L-ascorbate oxidase (Os06g0567900) in Oryza sativa [Q5Z5T3]

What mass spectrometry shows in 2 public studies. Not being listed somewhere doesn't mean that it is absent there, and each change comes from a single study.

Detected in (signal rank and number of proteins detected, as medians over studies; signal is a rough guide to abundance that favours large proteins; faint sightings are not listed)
• shoot (Oryza sativa with Rhizoctonia solani)  rank 2400 of 4300 (1 study)
• seedling  rank 2700 of 4200 (1 study)
• shoot  rank 2900 of 4300 (1 study)